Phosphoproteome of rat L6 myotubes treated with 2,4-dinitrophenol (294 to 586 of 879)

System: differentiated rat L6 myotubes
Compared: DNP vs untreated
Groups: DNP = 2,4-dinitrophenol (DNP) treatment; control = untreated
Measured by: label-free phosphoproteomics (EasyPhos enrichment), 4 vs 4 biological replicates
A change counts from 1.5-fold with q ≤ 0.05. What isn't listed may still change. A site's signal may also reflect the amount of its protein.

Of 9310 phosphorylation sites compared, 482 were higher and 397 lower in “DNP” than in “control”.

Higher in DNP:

| symbol | residue | accession | factor | same direction in |
| --- | --- | --- | --- | --- |
| Gphn | S337 | Q03555 | 4.5× | 3/3 |
| Sun1 | S121 | A0A0G2K016 | 4.5× | 4/4 |
| Slc2a13 | S44 and/or S47 | Q921A2 | 4.5× | 4/4 |
| Dmxl1 | S1897 | D4AA13 | 4.4× | 4/4 |
| AABR07034438.1 | S214 | D3ZCR9 | 4.4× | 4/4 |
| Plekhf2 | S230 | B1WBV4 | 4.4× | 4/4 |
| CEFIP | S955 | M0RD54 | 4.3× | 4/4 |
| Eef2 | T59 | P05197 | 4.3× | 4/4 |
| Xirp1 | S558 | D4ABA9 | 4.3× | 4/4 |
| Vim | S430 | P31000 | 4.3× | 4/4 |
| Arhgef17 | S231 | A0A0G2JXT9 | 4.2× | 4/4 |
| Sun1 | S124 | A0A0G2K016 | 4.2× | 4/4 |
| Pbxip1 | S146 | A2VD12 | 4.2× | 3/3 |
| Golgb1 | S2923 | G3V6A8 | 4.2× | 4/4 |
| Bltp3b | S952 | M0R8V0 | 4.2× | 4/4 |
| Akap1 | S425 | O88884 | 4.2× | 4/4 |
| Tecpr1 | S388 | Q3ZBA0 | 4.2× | 4/4 |
| Ralgps2 | S344 | A0A0G2JTI5 | 4.2× | 3/3 |
| Vipas39 | S122 | Q5PQN6 | 4.1× | 4/4 |
| Hectd1 | S1387 | D3ZLS5 | 4.1× | 4/4 |
| Hectd1 | S1384 | D3ZLS5 | 4.1× | 4/4 |
| Pbxip1 | S145 | A2VD12 | 4.1× | 2/2 |
| Tmf1 | S325 | A0A0G2JZ48 | 4× | 4/4 |
| Map4 | S872 | Q5M7W5 | 4× | 3/3 |
| Fry | S1879 | A0A0G2K749 | 4× | 4/4 |
| Clasp1 | S544 | A0A0G2JTD7 | 4× | 4/4 |
| Prrc2a | S455 | Q6MG48 | 4× | 4/4 |
| Usp47 | S142 | F1MAA1 | 4× | 4/4 |
| Slc9a1 | S603 | P26431 | 4× | 4/4 |
| Nes | S1216 | P21263 | 4× | 4/4 |
| Clasp1 | S541 | A0A0G2JTD7 | 3.9× | 4/4 |
| Pdlim4 | S130 | P36202 | 3.9× | 3/3 |
| Golga2 | S120 and/or S123 | Q62839 | 3.9× | 3/3 |
| Srgap1 | S410 | F1M287 | 3.9× | 4/4 |
| Srgap1 | S416 | F1M287 | 3.9× | 4/4 |
| Slc2a13 | S634 | Q921A2 | 3.9× | 4/4 |
| Slc2a13 | S624 | Q921A2 | 3.9× | 4/4 |
| Arhgef17 | S234 | A0A0G2JXT9 | 3.8× | 4/4 |
| Itgb1bp1 | T38 | B5DFL3 | 3.8× | 4/4 |
| Rapgef1 | S329 | F1M8L9 | 3.8× | 4/4 |
| Ppp1r12b | S505 | D3ZIC4 | 3.8× | 3/3 |
| Ccs | S267 | Q9JK72 | 3.8× | 4/4 |
| Dennd4c | S986 | A0A0G2K089 | 3.8× | 4/4 |
| Nes | S1071 | P21263 | 3.8× | 4/4 |
| Eef2 | T57 | P05197 | 3.7× | 4/4 |
| Sh3pxd2a | S368 | D3ZMW5 | 3.7× | 4/4 |
| Sec22b | S137 | Q4KM74 | 3.6× | 4/4 |
| Myo9a | S1243 | Q9Z1N3 | 3.6× | 4/4 |
| Gigyf1 | S858 | D3ZQJ3 | 3.6× | 4/4 |
| Aak1 | S671 | P0C1X8 | 3.6× | 4/4 |
| Ccdc8 | S217 | P62521 | 3.6× | 4/4 |
| Tex2 | S733 | G3V9L1 | 3.6× | 4/4 |
| Ehbp1l1 | S1443 | A0A0G2K6R8 | 3.6× | 4/4 |
| Bag3 | S117 | Q5U2U8 | 3.5× | 4/4 |
| Ulk1 | S637 | D3ZMG0 | 3.5× | 4/4 |
| Ulk1 | S640 | D3ZMG0 | 3.5× | 4/4 |
| Dennd5a | T833 and/or S836 | G3V7Q0 | 3.5× | 4/4 |
| Ahnak2 | S1183 | F1LUD3 | 3.5× | 4/4 |
| Bcar3 | S370 | D3ZAZ5 | 3.4× | 4/4 |
| Ablim3 | S412 | F1M8U2 | 3.4× | 4/4 |
| Crtc2 | S621 | Q3LRZ1 | 3.4× | 3/3 |
| Gab2 | T284 | Q9EQH1 | 3.4× | 4/4 |
| Tmem11 | S15 | B0BN86 | 3.4× | 3/3 |
| Sos1 | S1123 | D4A3T0 | 3.4× | 4/4 |
| Cog3 | S511 and/or S514 | Q5XHZ8 | 3.4× | 4/4 |
| Tcof1 | S580 | D4A206 | 3.4× | 4/4 |
| Rtn2 | S460 | Q6WN19 | 3.3× | 4/4 |
| Mxra7 | S160 | M0RA39 | 3.3× | 4/4 |
| Frmd4b | S629 | F1LZB7 | 3.3× | 4/4 |
| Nes | S1068 | P21263 | 3.3× | 4/4 |
| Eef2k | S476 | P70531 | 3.3× | 4/4 |
| Aak1 | S653 | P0C1X8 | 3.3× | 4/4 |
| Ythdf2 | S5 | E9PU11 | 3.3× | 4/4 |
| Ythdf2 | S2 | E9PU11 | 3.3× | 4/4 |
| Phka1 | S987 | Q64649 | 3.3× | 4/4 |
| Ppp1r12b | S502 | D3ZIC4 | 3.3× | 4/4 |
| Dstn | S24 | Q7M0E3 | 3.3× | 3/3 |
| Atp2b1 | S1140 | P11505 | 3.2× | 4/4 |
| Clasp1 | T1054 | A0A0G2JTD7 | 3.2× | 3/3 |
| Dmxl1 | S1288 | D4AA13 | 3.2× | 4/4 |
| Dst | S2516 | D3ZC56 | 3.2× | 3/3 |
| Arhgef17 | S237 | A0A0G2JXT9 | 3.2× | 4/4 |
| Cdc42bpa | S1616 | O54874 | 3.2× | 4/4 |
| Camlg | S147 | Q6DGG9 | 3.2× | 4/4 |
| Taok3 | S346 | Q53UA7 | 3.2× | 4/4 |
| Smcr8 | S491 | D3ZJR6 | 3.2× | 4/4 |
| Ensa | S109 | P60841 | 3.2× | 4/4 |
| Nckap5l | S1265 | D3Z9A7 | 3.1× | 4/4 |
| RGD1311783 | S45 | D3ZLX2 | 3.1× | 4/4 |
| Otud7b | S103 | D3ZH40 | 3.1× | 3/3 |
| Bcar3 | S375 | D3ZAZ5 | 3.1× | 4/4 |
| Sos1 | S1120 | D4A3T0 | 3.1× | 4/4 |
| Bcl9l | S121 | D4A0D9 | 3.1× | 4/4 |
| Srp14 | S45 | B2RYW7 | 3.1× | 4/4 |
| Ranbp2 | S1101 | D4A054 | 3.1× | 4/4 |
| Serbp1 | S243 | Q6AXS5 | 3.1× | 4/4 |
| Ahnak2 | S4850 | F1LUD3 | 3.1× | 3/3 |
| Slc7a6os | S304 | G3V8N8 | 3× | 4/4 |
| Usp47 | S145 | F1MAA1 | 3× | 4/4 |
| Eif3c | S907 | B5DFC8 | 3× | 4/4 |
| Ampd2 | S135 | Q02356 | 3× | 4/4 |
| Prkaa1 | S496 | P54645 | 3× | 4/4 |
| Cog3 | S536 | Q5XHZ8 | 3× | 4/4 |
| Palldl1 | S102 | F1LP78 | 3× | 3/3 |
| Sec14l1 | S579 | D3ZKG3 | 3× | 4/4 |
| Mepce | S126 | G3V656 | 3× | 4/4 |
| Tlk1 | S82 | A0A0G2K920 | 3× | 4/4 |
| Srrm2 | S220 | A0A0G2K2M9 | 2.9× | 4/4 |
| Ehbp1l1 | S402 | A0A0G2K6R8 | 2.9× | 4/4 |
| Bad | S171 | O35147 | 2.9× | 4/4 |
| Cdkn2aip | S319 | Q5U2X0 | 2.9× | 4/4 |
| Tagln2 | S163 | Q5XFX0 | 2.9× | 4/4 |
| Trim28 | S502 | O08629 | 2.9× | 4/4 |
| Arhgef1 | S301 | Q9Z1I6 | 2.9× | 4/4 |
| Ccdc186 | S747 and/or S750 | A0A0G2K8K1 | 2.9× | 4/4 |
| Trpm7 | S554 | Q925B3 | 2.9× | 4/4 |
| Pik3c2a | S616 | D3ZTF6 | 2.9× | 3/3 |
| Epb41l2 | S639 | D3ZM69 | 2.8× | 4/4 |
| Atp7a | S1455 and/or S1458 | P70705 | 2.8× | 4/4 |
| Eef2k | S365 | P70531 | 2.8× | 4/4 |
| Arhgef7 | S560 | O55043 | 2.8× | 3/3 |
| Vipas39 | S119 | Q5PQN6 | 2.8× | 4/4 |
| Tcof1 | S577 | D4A206 | 2.8× | 4/4 |
| Yap1 | S366 | Q2EJA0 | 2.8× | 4/4 |
| Tacc2 | S2440 | A0A0G2K598 | 2.8× | 4/4 |
| Smcr8 | S488 | D3ZJR6 | 2.8× | 4/4 |
| Cep131 | S232 and/or S235 | D4AEL8 | 2.7× | 4/4 |
| CEFIP | T683 | M0RD54 | 2.7× | 4/4 |
| Cyld | S415 and/or S419 | Q66H62 | 2.7× | 4/4 |
| Nav2 | S567 | A0A0G2K833 | 2.7× | 3/3 |
| Tnks1bp1 | S883 | D3ZF26 | 2.7× | 4/4 |
| Slc9a1 | S606 | P26431 | 2.7× | 4/4 |
| Slc9a1 | S609 | P26431 | 2.7× | 4/4 |
| Map4 | S629 | Q5M7W5 | 2.6× | 4/4 |
| Akap1 | S101 | O88884 | 2.6× | 3/3 |
| Plekhf2 | S226 | B1WBV4 | 2.6× | 4/4 |
| Tmem63b | S114 | D4A105 | 2.6× | 4/4 |
| Prrc2a | S1761 | Q6MG48 | 2.6× | 4/4 |
| Sptbn1 | S1388 | G3V6S0 | 2.6× | 4/4 |
| Bcar3 | S340 | D3ZAZ5 | 2.6× | 3/3 |
| Tsc1 | S524 | Q9Z136 | 2.5× | 4/4 |
| Ppp1r7 | S44 | Q5HZV9 | 2.5× | 4/4 |
| Phka1 | S983 | Q64649 | 2.5× | 3/3 |
| Nfib | S264 | O70186 | 2.5× | 4/4 |
| Specc1l | S888 | Q2KN99 | 2.5× | 4/4 |
| Ppp1r12a | S912 | Q10728 | 2.5× | 4/4 |
| Tor1aip2 | S104 | Q6P752 | 2.5× | 4/4 |

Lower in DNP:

| symbol | residue | accession | factor | same direction in |
| --- | --- | --- | --- | --- |
| Pkp4 | S220 | F1M2K6 | 3.1× | 4/4 |
| Luzp1 | S726 | Q9ESV1 | 3.1× | 2/2 |
| Araf | S255 | P14056 | 3.1× | 3/3 |
| Ptpn12 | S667 | G3V7Q4 | 3.1× | 3/3 |
| Rps6 | S236 | P62755 | 3.1× | 4/4 |
| Dennd4c | S1043 | A0A0G2K089 | 3.1× | 4/4 |
| Rab11fip5 | S341 | A0A0G2K1W1 | 3.1× | 4/4 |
| Casp12 | S85 | Q920D5 | 3.1× | 3/3 |
| Camk2g | S325 | P11730 | 3.1× | 3/3 |
| Ripor1 | T351 | Q4FZU8 | 3.1× | 3/3 |
| CEFIP | S884 | M0RD54 | 3.1× | 3/3 |
| Peak1 | T279 | D4A563 | 3× | 4/4 |
| Cnot2 | T8 | Q5PPJ8 | 3× | 2/2 |
| Tjp1 | S215 | A0A0G2K2P5 | 3× | 4/4 |
| Tns1 | Y1499 | F1LN42 | 3× | 2/2 |
| Marcksl1 | S101 | Q9EPH2 | 3× | 4/4 |
| Dync1li1 | S421 | Q9QXU8 | 3× | 4/4 |
| Wiz | S321 | D3ZQQ2 | 3× | 4/4 |
| Efhd2 | S73 | Q4FZY0 | 3× | 4/4 |
| Tent4b | S545 | A0A0G2K239 | 3× | 2/2 |
| C2cd2l | T672 | Q5U2P5 | 3× | 2/2 |
| Jcad | S1256 and/or S1259 | F1M6T3 | 3× | 3/3 |
| Frmd4a | S442 | A0A0G2K2R0 | 3× | 4/4 |
| Scrib | S1555 | D3ZWS0 | 3× | 4/4 |
| Arpp19 | S2 | Q712U5 | 3× | 2/2 |
| Hirip3 | S43 | E9PSX7 | 2.9× | 3/3 |
| Dlgap4 | S973 | P97839 | 2.9× | 4/4 |
| Tbc1d1 | S621 | D4AC16 | 2.9× | 4/4 |
| Hivep2 | S406 | Q00900 | 2.9× | 2/2 |
| Snx29 | S268 | D3ZMN5 | 2.9× | 2/2 |
| Dync1li1 | S405 | Q9QXU8 | 2.9× | 3/3 |
| Limk1 | S298 | P53669 | 2.9× | 4/4 |
| Casp12 | S90 | Q920D5 | 2.9× | 3/3 |
| Trip12 | S1020 | F1LP64 | 2.9× | 3/3 |
| F2r | S425 | P26824 | 2.9× | 3/3 |
| Rab11fip5 | S345 | A0A0G2K1W1 | 2.9× | 4/4 |
| Limd1 | S233 | B5DEH0 | 2.9× | 4/4 |
| Slain2 | S55 | G3V6A2 | 2.8× | 4/4 |
| Rlc-a/Myl12b/Myl9 | S20 | P13832 | 2.8× | 4/4 |
| Larp1 | S602 | F1M062 | 2.8× | 4/4 |
| Tex2 | S222 | G3V9L1 | 2.8× | 4/4 |
| Arhgef17 | S377 and/or S381 | A0A0G2JXT9 | 2.8× | 4/4 |
| Mast2 | S1185 and/or S1190 | D3ZAR2 | 2.8× | 2/2 |
| Cacnb1 | S53 | P54283 | 2.8× | 4/4 |
| Arfgap3 | S242 | Q4KLN7 | 2.8× | 4/4 |
| Pdzd2 | S891 and/or S895 | Q9QZR8 | 2.7× | 4/4 |
| Vps35l | S172 | Q5XI83 | 2.7× | 2/2 |
| Shb | S302 | D3ZN31 | 2.7× | 4/4 |
| Marcks | S156 | P30009 | 2.7× | 4/4 |
| Marcks | S160 | P30009 | 2.7× | 4/4 |
| Atat1 | S315 | Q6MG11 | 2.7× | 4/4 |
| Atf6 | S206 | G3V909 | 2.7× | 2/2 |
| Svil | S1040 | F1M155 | 2.7× | 4/4 |
| Nav2 | S790 | A0A0G2K833 | 2.7× | 4/4 |
| Rab11fip5 | S1058 | A0A0G2K1W1 | 2.7× | 4/4 |
| Ahnak2 | S3209 | F1LUD3 | 2.7× | 3/3 |
| Ahnak2 | S3204 | F1LUD3 | 2.7× | 3/3 |
| Peak1 | S823 | D4A563 | 2.7× | 4/4 |
| Tjp1 | S1576 | A0A0G2K2P5 | 2.7× | 4/4 |
| Ahnak2 | S5505 | F1LUD3 | 2.7× | 3/3 |
| Usp24 | S1296 | F1LSM0 | 2.7× | 2/2 |
| Cux1 | S1200 | P53565 | 2.7× | 4/4 |
| Rbms2 | T38 | Q4QR81 | 2.7× | 4/4 |
| Ubap2l | S416 | A0A0G2JYC6 | 2.7× | 4/4 |
| Ablim1 | S142 | A0A0G2JW01 | 2.7× | 4/4 |
| Rai14 | S293 | Q5U312 | 2.7× | 3/3 |
| Tab3 | S509 | F1M1D2 | 2.7× | 3/3 |
| Atg2b | S280 | F1MAF8 | 2.7× | 4/4 |
| Chchd3 | S46 | D3ZUX5 | 2.7× | 4/4 |
| Iqsec1 | S180 | A0A0G2JUG7 | 2.7× | 3/3 |
| Dbnl | S277 | Q9JHL4 | 2.7× | 4/4 |
| Prrc2a | T783 | Q6MG48 | 2.7× | 4/4 |
| Tanc1 | S64 | Q6F6B3 | 2.7× | 3/3 |
| Tpd52l2 | S180 | Q6PCT3 | 2.6× | 4/4 |
| Dock7 | S30 | A0A0G2K3H2 | 2.6× | 4/4 |
| Alkbh5 | S372 | D3ZKD3 | 2.6× | 2/2 |
| Hivep2 | S1067 | Q00900 | 2.6× | 4/4 |
| Igf2r | S2474 | G3V824 | 2.6× | 4/4 |
| Rlc-a/Myl12b/Myl9 | T19 | P13832 | 2.6× | 4/4 |
| Tns1 | T1438 | F1LN42 | 2.6× | 4/4 |
| Wfs1 | S236 | E9PT53 | 2.6× | 4/4 |
| Maf1 | S75 | Q5XIH0 | 2.6× | 3/3 |
| Arhgap28 | S3 | A0A0G2JWW2 | 2.6× | 3/3 |
| Arhgap28 | S6 | A0A0G2JWW2 | 2.6× | 3/3 |
| Enah | T462 | A0A0G2K6I4 | 2.6× | 4/4 |
| Rab11fip5 | S152 | A0A0G2K1W1 | 2.6× | 4/4 |
| Fxr2 | T412 | B1H2A6 | 2.6× | 4/4 |
| Mybph | S428 | O88599 | 2.6× | 4/4 |
| Dock7 | S1421 | A0A0G2K3H2 | 2.6× | 4/4 |
| C2cd2l | S674 | Q5U2P5 | 2.6× | 3/3 |
| Slain2 | S48 | G3V6A2 | 2.6× | 3/3 |
| Uvrag | S553 | D3ZKE1 | 2.6× | 2/2 |
| Ybx3 | S335 | Q62764 | 2.5× | 4/4 |
| Svil | T1181 | F1M155 | 2.5× | 4/4 |
| Svil | S504 | F1M155 | 2.5× | 4/4 |
| Secisbp2 | S202 | Q9QX72 | 2.5× | 3/3 |
| Sos2 | T1262 | F1MAI3 | 2.5× | 4/4 |
| Macf1 | S5334 | D3ZHV2 | 2.5× | 2/2 |
| Itsn1 | S970 | Q9WVE9 | 2.5× | 4/4 |
| Emd | S69 | Q63190 | 2.5× | 4/4 |
| Adam17 | S794 | Q9Z1K9 | 2.5× | 4/4 |
| Scrib | S1516 | D3ZWS0 | 2.5× | 4/4 |
| Styxl2 | S434 | D3ZRM0 | 2.5× | 4/4 |
| Lmo7 | S654 | A0A0G2K8R3 | 2.5× | 4/4 |
| Wiz | T327 | D3ZQQ2 | 2.5× | 4/4 |
| Hivep2 | S948 | Q00900 | 2.4× | 2/2 |
| Hivep2 | S951 | Q00900 | 2.4× | 2/2 |
| Ahnak | S5357 | A0A0G2JUA5 | 2.4× | 4/4 |
| Smc5 | S25 | D4A9F0 | 2.4× | 3/3 |
| Cavin2 | S246 | Q66H98 | 2.4× | 3/3 |
| Zdhhc5 | S684 | Q2THW7 | 2.4× | 3/3 |
| Rai14 | T297 | Q5U312 | 2.4× | 3/3 |
| Nav1 | S1229 | D4A5I4 | 2.4× | 3/3 |
| Cacnb1 | S47 | P54283 | 2.4× | 4/4 |
| Emd | S72 | Q63190 | 2.4× | 4/4 |
| Prrc2b | S222 | D3ZZ51 | 2.4× | 4/4 |
| Arpc1b | S310 | O88656 | 2.4× | 3/3 |
| Slc12a2 | T203 and/or T208 | E9PTX9 | 2.4× | 4/4 |
| Cep131 | S138 | D4AEL8 | 2.4× | 4/4 |
| Ahnak | T5361 | A0A0G2JUA5 | 2.4× | 4/4 |
| Scrib | S1549 | D3ZWS0 | 2.4× | 4/4 |
| Rin1 | S291 | P97680 | 2.4× | 4/4 |
| Styxl2 | S430 | D3ZRM0 | 2.4× | 4/4 |
| C2cd2 | S430 | Q6P691 | 2.4× | 4/4 |
| Chchd3 | S50 | D3ZUX5 | 2.4× | 4/4 |
| Cirbp | S146 | P60825 | 2.4× | 4/4 |
| Zdhhc5 | S415 | Q2THW7 | 2.4× | 3/3 |
| Spred1 | S239 | Q3C2P9 | 2.4× | 4/4 |
| Foxo3 | S279 | D3ZBQ1 | 2.3× | 4/4 |
| Arhgap29 | S174 | Q5PQJ5 | 2.3× | 3/3 |
| Ldb3 | S112 | A0A096MKD4 | 2.3× | 4/4 |
| Naca | S345 | M0R9L0 | 2.3× | 4/4 |
| C2cd5 | T339 | D4A5B3 | 2.3× | 3/3 |
| Hivep2 | S1047 | Q00900 | 2.3× | 4/4 |
| Usp24 | S1282 | F1LSM0 | 2.3× | 3/3 |
| Dock7 | S440 | A0A0G2K3H2 | 2.3× | 4/4 |
| Tanc1 | S1658 | Q6F6B3 | 2.3× | 4/4 |
| Eef2k | S77 | P70531 | 2.3× | 2/2 |
| Ablim3 | S407 | F1M8U2 | 2.3× | 4/4 |
| Ablim3 | S408 | F1M8U2 | 2.3× | 4/4 |
| Zyx | S300 | D4A7U1 | 2.3× | 2/2 |
| Dock1 | S1860 | D3ZZW1 | 2.3× | 4/4 |
| Cbarp | S46 and/or S52 | F1MAS1 | 2.3× | 4/4 |
| Exoc7 | S250 | O54922 | 2.3× | 3/3 |
| Pacs2 | S432 | D3ZJG4 | 2.3× | 4/4 |
| Ndrg1 | S330 | Q6JE36 | 2.2× | 4/4 |